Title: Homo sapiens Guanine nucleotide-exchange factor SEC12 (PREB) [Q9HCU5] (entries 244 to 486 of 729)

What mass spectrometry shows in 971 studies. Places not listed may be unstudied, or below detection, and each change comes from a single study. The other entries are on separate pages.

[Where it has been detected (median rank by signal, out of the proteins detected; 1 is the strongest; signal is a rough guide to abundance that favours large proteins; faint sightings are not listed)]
- iPSC-derived midbrain dopaminergic neurons  no. 2300 of 6800 (2 studies, 1900 to 2700)
- A549 cells (Homo sapiens with Human adenovirus C serotype 5)  no. 2100 of 5600 (1 study)
- iPSC-derived endothelial cells  no. 2300 of 6700 (1 study)
- organotypic epidermis  no. 2300 of 6700 (1 study)
- hepatocytes  no. 1700 of 3500 (7 studies, 1000 to 1800)
- KYSE-270 cells  no. 2600 of 8300 (1 study)
- Patu-T cells  no. 1500 of 2800 (1 study)
- fibroblasts (Homo sapiens with human cytomegalovirus)  no. 2300 of 6600 (1 study)
- HepaRG cells  no. 1400 of 2400 (1 study)
- skeletal muscle  no. 1600 of 3200 (7 studies, 630 to 3000)
- A-498 cells  no. 2400 of 7400 (1 study)
- KMS-34 cells  no. 1900 of 4700 (1 study)
- monocyte-derived mature dendritic cells (Homo sapiens with Human alphaherpesvirus 2)  no. 1800 of 3900 (1 study)
- A2780 cells  no. 2400 of 7300 (3 studies, 1900 to 4100)
- differentiated neural progenitor cells  no. 2200 of 5900 (1 study)
- temporal cortex  no. 2000 of 4800 (2 studies, 1700 to 2200)
- HAP1 cells  no. 2400 of 7100 (9 studies, middle half 2300 to 3100)
- SH-SY5Y cells  no. 2500 of 7500 (10 studies, middle half 1700 to 3100)
- U2OS cells  no. 2200 of 5900 (16 studies, middle half 1800 to 2700)
- SIG-M5 cells  no. 2200 of 5800 (1 study)
- CD4+ CAR-T cells  no. 2100 of 5100 (1 study)
- 1411H cells  no. 1300 of 2100 (1 study)
- A549 cells (Homo sapiens with Influenza A virus)  no. 2400 of 7100 (4 studies, 2000 to 2600)
- breast tumor  no. 1900 of 4400 (6 studies, 580 to 3100)
- RKO cells  no. 2200 of 5900 (7 studies, 1600 to 3700)
- PL-21 cells  no. 2200 of 5700 (1 study)
- adrenal gland  no. 2300 of 6300 (3 studies, 980 to 2400)
- gastric cancer cell lines  no. 2500 of 7500 (1 study)
- rectal cancer  no. 1800 of 4000 (1 study)
- UPMD2 cells  no. 1600 of 3200 (1 study)
- colorectal tumor  no. 2100 of 5100 (4 studies, 1700 to 2600)
- A549 cells (Homo sapiens with Simian adenovirus Y25 with Severe acute respiratory syndrome coronavirus 2)  no. 2300 of 6400 (1 study)
- Hs 578T cells  no. 2200 of 5800 (1 study)
- skin mast cells  no. 1600 of 2900 (1 study)
- A1847 cells  no. 2000 of 4400 (1 study)
- T-REx-293 cells  no. 2500 of 7100 (2 studies, 2100 to 2800)
- PEO1 cells  no. 2300 of 6300 (1 study)
- Kasumi-1 cells  no. 2100 of 5200 (2 studies, 1900 to 2300)
- 92-1 cells  no. 1600 of 2900 (1 study)
- NCI-H1568 cells  no. 2500 of 7200 (1 study)
- pancreatic tumor epithelium  no. 1700 of 3200 (1 study)
- right atrium  no. 2200 of 5200 (2 studies, 1900 to 2400)
- KURAMOCHI cells  no. 2100 of 5100 (1 study)
- AML cells  no. 2300 of 5800 (4 studies, 940 to 2900)
- A549 cells  no. 2400 of 6500 (24 studies, middle half 1700 to 2800)
- HFF-1 cells  no. 2200 of 5400 (3 studies, 1700 to 3900)
- MIA PaCa-2 cells  no. 2300 of 6100 (8 studies, middle half 2200 to 2600)
- BT-20 cells  no. 2300 of 6000 (2 studies, 2100 to 2500)
- C3A cells  no. 1800 of 3400 (1 study)
- dermal microvascular endothelial cells  no. 2400 of 6700 (2 studies, 1900 to 3000)
- SK-N-BE(2) cells  no. 2400 of 6600 (2 studies, 1700 to 3200)
- U251 cells  no. 2200 of 5400 (3 studies, 1600 to 2600)
- Panc-1 cells  no. 2400 of 6600 (5 studies, 2100 to 2900)
- urothelial tumoroids  no. 1900 of 3800 (1 study)
- HEK293T cells  no. 2300 of 5800 (31 studies, middle half 1900 to 2700)
- bone marrow mesenchymal stromal cells  no. 2100 of 4800 (2 studies, 1800 to 2400)
- A375 cells  no. 2300 of 6000 (11 studies, middle half 2100 to 3200)
- ERα-CALUX cells  no. 2100 of 4700 (1 study)
- NB1 cells  no. 2800 of 8300 (2 studies, 2300 to 3300)
- HFFF-TERT fibroblasts (Homo sapiens with Human betaherpesvirus 5)  no. 2700 of 7800 (1 study)
- prefrontal cortex  no. 2800 of 8500 (1 study)
- kidney  no. 1900 of 3900 (3 studies, 880 to 2700)
- pancreatic duct-like organoids  no. 2200 of 5200 (2 studies, 1600 to 2800)
- medulloblastoma  no. 2700 of 7700 (2 studies, 2400 to 3000)
- OCI-AML5 cells  no. 2400 of 5900 (1 study)
- Huh7 xenograft tumor (Homo sapiens with Mus musculus)  no. 2000 of 4400 (1 study)
- ME-1 cells  no. 2300 of 5800 (1 study)
- craniopharyngioma  no. 1900 of 3600 (1 study)
- 1BR3-hTERT cells  no. 2700 of 7400 (1 study)
- pancreatic cancer cells  no. 2500 of 6300 (3 studies, 1500 to 3700)
- adipose tissue mast cells  no. 1700 of 3000 (1 study)
- KM12L4a cells  no. 2300 of 5600 (1 study)
- iPSC-derived myoblasts  no. 2400 of 5700 (1 study)
- left atrium  no. 2300 of 5300 (1 study)
- AsPC-1 cells  no. 2300 of 5300 (2 studies, 1900 to 2700)
- HT-1080 cells  no. 2800 of 8200 (3 studies, 2800 to 3000)
- EOL-1 cells  no. 2400 of 5900 (1 study)
- heart  no. 2000 of 4200 (3 studies, 1700 to 2100)
- NCI-H23 cells  no. 2500 of 6100 (2 studies, 2100 to 2800)
- paraganglioma  no. 1900 of 3500 (1 study)
- visceral adipose tissue  no. 1500 of 2400 (2 studies, 1500 to 1600)
- glioma stem cells  no. 2900 of 8500 (2 studies, 1600 to 4200)
- myotubes  no. 1600 of 2500 (1 study)
- mobilized peripheral blood CD34+ cells  no. 2900 of 8300 (1 study)
- RD cells  no. 2800 of 7700 (2 studies, 1900 to 3700)
- PLB-985 cells  no. 2400 of 5900 (1 study)
- HCT116 cells  no. 2400 of 6000 (24 studies, middle half 2000 to 2700)
- peripheral blood leukocytes  no. 2000 of 4100 (1 study)
- Caco-2 cells  no. 2200 of 4900 (4 studies, 1800 to 2500)
- UPMM3 cells  no. 1800 of 3200 (1 study)
- bronchoalveolar lavage fluid  no. 2200 of 4600 (1 study)
- MKL-1 cells (Homo sapiens with Merkel cell polyomavirus)  no. 2000 of 3900 (1 study)
- PeTa cells  no. 1900 of 3700 (1 study)
- aortic valve  no. 2000 of 3800 (1 study)
- Huh7 cells (Homo sapiens with SARS coronavirus)  no. 2600 of 6500 (1 study)
- JJN-3 cells  no. 2900 of 8400 (1 study)
- SW1990 cells  no. 2700 of 7000 (1 study)
- liver sinusoidal endothelial cells  no. 2700 of 6800 (1 study)
- pericytes  no. 2600 of 6500 (1 study)
- brainstem organoids  no. 1800 of 3000 (1 study)
- cortical organoids  no. 2200 of 4800 (3 studies, 1800 to 2400)
- monocytes (Homo sapiens with Zika virus)  no. 1700 of 2800 (1 study)
- H4 neuroglioma cells  no. 1900 of 3500 (1 study)
- hESC-derived organoids  no. 2800 of 7200 (1 study)
- jejunal mucosa  no. 2600 of 6400 (1 study)
- 22Rv1 cells  no. 2400 of 5200 (7 studies, 1400 to 4200)
- EGI-1 cells  no. 2500 of 5800 (1 study)
- fibroblasts (Homo sapiens with Human betaherpesvirus 5)  no. 2700 of 6900 (1 study)
- synovial fibroblasts  no. 2500 of 6000 (1 study)
- A431 cells  no. 2900 of 7900 (3 studies, 2000 to 5400)
- peripheral blood mononuclear cells  no. 2600 of 6100 (4 studies, 2100 to 3000)
- coronary artery endothelial cells  no. 2300 of 4800 (1 study)
- NB4 cells  no. 2300 of 4900 (2 studies, 2100 to 2500)
- Ewing sarcoma xenograft tumors (Homo sapiens with Mus musculus)  no. 2500 of 5600 (1 study)
- HT-29 cells  no. 2800 of 7500 (5 studies, 1100 to 3700)
- CD8+ T cell clones  no. 1800 of 2800 (1 study)
- SKOV3-IP1 cells  no. 2600 of 6300 (1 study)
- platelets  no. 2000 of 3500 (4 studies, 1500 to 2300)
- U1 cells (Homo sapiens with Human immunodeficiency virus 1)  no. 2700 of 6400 (1 study)
- DKFZ-BT66 cells  no. 2500 of 5700 (1 study)
- HEL92.1.7 cells  no. 2500 of 5800 (1 study)
- iPSC-derived cardiac cells  no. 2700 of 6800 (1 study)
- colon mucosa  no. 2200 of 4200 (3 studies, 1900 to 2400)
- HPAF-II cells  no. 2300 of 4900 (1 study)
- U937 cells  no. 2400 of 5400 (6 studies, 2100 to 3000)
- subcutaneous adipose tissue  no. 2100 of 3900 (3 studies, 1400 to 2400)
- T-ALL cells  no. 2300 of 4800 (2 studies, 1300 to 3300)
- GP2d cells  no. 2600 of 6200 (1 study)
- placenta barrier model  no. 2800 of 7000 (1 study)
- H4 cells  no. 2400 of 5100 (1 study)
- B cells  no. 2300 of 4900 (2 studies, 430 to 4200)
- exocrine pancreas parenchyma  no. 1700 of 2500 (1 study)
- WaGa cells (Homo sapiens with Merkel cell polyomavirus)  no. 2200 of 4200 (1 study)
- medulloblastoma tumor  no. 3100 of 8300 (1 study)
- NCH82 cells  no. 1700 of 2600 (1 study)
- cardiac fibroblasts  no. 2100 of 3900 (1 study)
- neuroblastoma cells  no. 2100 of 3800 (1 study)
- hippocampal graft (Homo sapiens with Mus musculus)  no. 2900 of 7600 (1 study)
- Huh7 cells (Homo sapiens with MERS coronavirus)  no. 2800 of 6900 (1 study)
- bronchial epithelial cells (Homo sapiens with Severe acute respiratory syndrome-related coronavirus)  no. 2500 of 5400 (1 study)
- ARPE-19 cells  no. 2800 of 6600 (2 studies, 2300 to 3200)
- cerebral organoids  no. 2700 of 6500 (6 studies, 1300 to 4100)
- HCCLM3 cells  no. 2600 of 5800 (1 study)
- 3D bone model  no. 2000 of 3300 (1 study)
- KG-1 cells  no. 2600 of 6000 (1 study)
- synovial membrane  no. 2800 of 7000 (1 study)
- C-28/I2 cells  no. 2100 of 3800 (1 study)
- UPMM2 cells  no. 1900 of 3000 (1 study)
- lung tumor  no. 2400 of 4700 (5 studies, 1600 to 3300)
- skin organoid epidermis  no. 2900 of 7100 (1 study)
- kidney tubular epithelial cells  no. 3300 of 9200 (1 study)
- DKFZ-BT40 cells  no. 2600 of 5600 (1 study)
- MDA-MB-415 cells  no. 2200 of 4000 (1 study)
- thyroid gland  no. 2200 of 4100 (2 studies, 2000 to 2400)
- bronchial epithelial cells  no. 2300 of 4600 (2 studies, 2200 to 2500)
- brown adipocytes  no. 1900 of 3100 (1 study)
- Capan-2 cells  no. 2400 of 4900 (1 study)
- osteoblasts  no. 2900 of 7100 (1 study)
- HLE-B3 cells  no. 2400 of 4600 (1 study)
- pericytes (Homo sapiens with Severe acute respiratory syndrome coronavirus 2)  no. 2800 of 6500 (1 study)
- blood outgrowth endothelial cells  no. 3200 of 8300 (1 study)
- RC-K8 cells  no. 3100 of 7800 (1 study)
- HSMM-C3 cells  no. 2300 of 4100 (1 study)
- KG-1a cells  no. 2700 of 6000 (1 study)
- ovarian carcinoma  no. 2300 of 4400 (1 study)
- QH cells  no. 2100 of 3500 (1 study)
- urinary bladder  no. 2400 of 4600 (1 study)
- ES-2 cells  no. 2500 of 4800 (1 study)
- iris  no. 1900 of 2800 (1 study)
- SK-BR-3 cells  no. 2600 of 5600 (3 studies, 1700 to 3500)
- MDA-MB-231 cells  no. 2800 of 6000 (14 studies, middle half 2300 to 3300)
- monocytes  no. 2100 of 3400 (2 studies, 1400 to 2700)
- HFFF2 cells (Homo sapiens with Human betaherpesvirus 5)  no. 2900 of 6800 (1 study)
- OVCAR-3 cells  no. 3300 of 8700 (2 studies, 2200 to 4400)
- NCI-H1975 cells  no. 2700 of 5500 (2 studies, 2000 to 3300)
- stem cell-derived cardiomyocyte aggregates  no. 2300 of 4000 (1 study)
- MOLT-4 cells  no. 2700 of 5600 (2 studies, 2500 to 2800)
- bone marrow mesenchymal stem cells  no. 2700 of 5500 (2 studies, 2500 to 2800)
- HFF-1 cells (Homo sapiens with Monkeypox virus)  no. 2000 of 3000 (1 study)
- hTERT RPE-1 cells  no. 3000 of 7100 (3 studies, 2300 to 4300)
- bronchial epithelial cells (Homo sapiens with Severe acute respiratory syndrome coronavirus 2)  no. 2600 of 5400 (1 study)
- HD-MB03 cells  no. 2400 of 4300 (2 studies, 2200 to 2500)
- AGS cells  no. 2900 of 6500 (2 studies)
- lung  no. 2800 of 5800 (5 studies, 2300 to 2800)
- TEX cells  no. 3000 of 6800 (1 study)
- bladder cancer cell lines  no. 2500 of 4900 (1 study)
- SD-1 cells  no. 2700 of 5700 (1 study)
- pelvis  no. 2700 of 5400 (1 study)
- pluripotent stem cell-derived neurons  no. 2300 of 4100 (1 study)
- A549-ACE2 cells  no. 2700 of 5700 (3 studies, 2400 to 2800)
- SK-HEP-1 cells  no. 2200 of 3600 (1 study)
- A549-ACE2 cells (Homo sapiens with Severe acute respiratory syndrome coronavirus 2)  no. 2800 of 5700 (3 studies, 2300 to 2800)
- pericytes (Homo sapiens with Human immunodeficiency virus 1 with Severe acute respiratory syndrome coronavirus 2)  no. 2900 of 6500 (1 study)
- A549-ACE2 cells (Homo sapiens with Severe acute respiratory syndrome-related coronavirus)  no. 2800 of 5700 (1 study)
- colon  no. 2700 of 5600 (2 studies, 2600 to 2900)
- BLM cells  no. 3200 of 7700 (1 study)
- perirhinal cortex  no. 2600 of 4900 (1 study)
- limbal epithelial stem cells  no. 2400 of 4100 (1 study)
- A549 cells (Homo sapiens with Influenza B virus)  no. 2700 of 5300 (1 study)
- HEK293A cells  no. 2400 of 4400 (1 study)
- induced neurons  no. 3200 of 7600 (3 studies, 2700 to 3300)
- ovarian clear cell carcinoma cells  no. 2900 of 6100 (1 study)
- OVCAR-8 cells  no. 3000 of 6300 (2 studies, 2600 to 3300)
- MUTZ-3 cells  no. 2400 of 4200 (1 study)
- KBM-7 cells  no. 3200 of 7500 (1 study)
- SK-MEL-147 cells  no. 3300 of 8000 (1 study)
- H1975 cells  no. 2000 of 3000 (1 study)
- PNT1A cells  no. 2700 of 5300 (1 study)
- CD4+CCR6+ T cells  no. 2600 of 5000 (1 study)
- memory T cells  no. 2800 of 5500 (1 study)
- cerebral cortex  no. 2800 of 5600 (3 studies, 2400 to 3400)
- VCaP cells  no. 3000 of 6300 (2 studies, 2500 to 3400)
- prostate tumor orthograft (Homo sapiens with Mus musculus)  no. 2000 of 3000 (1 study)
- anterior lens capsule  no. 2800 of 5500 (1 study)
- THP-1 macrophages (Homo sapiens with Vaccinia virus)  no. 3200 of 7200 (1 study)
- osteosarcoma cells  no. 3200 of 7100 (1 study)
- OE33 cells  no. 2500 of 4600 (2 studies, 1900 to 3100)
- endometrium  no. 2400 of 4000 (1 study)
- SK-OV-3 cells  no. 2600 of 4800 (3 studies, 2300 to 2800)
- medulla oblongata  no. 2000 of 2900 (1 study)
- pleura  no. 2800 of 5500 (1 study)
- melanoma  no. 3200 of 7300 (3 studies, 2300 to 4200)
- midbrain organoids  no. 3000 of 6300 (1 study)
- cultured adipocytes  no. 2900 of 6000 (1 study)
- cardiac organoids  no. 2800 of 5200 (2 studies, 2100 to 3400)
- naive T cells  no. 2800 of 5400 (1 study)
- RS4;11 cells  no. 2900 of 5800 (1 study)
- MD55A3 cells  no. 3400 of 7700 (1 study)
- GAMG cells  no. 3200 of 7000 (2 studies, 2600 to 3800)
- SK-N-SH cells (Homo sapiens with Severe acute respiratory syndrome coronavirus 2)  no. 2600 of 4600 (1 study)
- endothelial cells  no. 2500 of 4300 (1 study)
- stem cell-derived cerebral organoids  no. 2900 of 5600 (1 study)
- myoblasts  no. 2200 of 3400 (1 study)
- choroid plexus organoids  no. 3100 of 6300 (1 study)
- SET-2 cells  no. 3000 of 5900 (1 study)
- induced pluripotent stem cells  no. 3400 of 7700 (12 studies, middle half 2700 to 3900)
- SiHa cells (Homo sapiens with Human papillomavirus type 16)  no. 2400 of 3900 (1 study)
- liver endothelial cells  no. 3600 of 8400 (1 study)
- kidney organoids  no. 2500 of 4200 (1 study)
- skin fibroblasts  no. 2600 of 4500 (5 studies, 1500 to 6200)
- A549-hACE2 cells (Homo sapiens with Severe acute respiratory syndrome coronavirus 2)  no. 3200 of 6700 (1 study)
- A549-hACE2 cells  no. 3200 of 6700 (1 study)
- Ishikawa cells  no. 2800 of 5400 (2 studies, 1500 to 4200)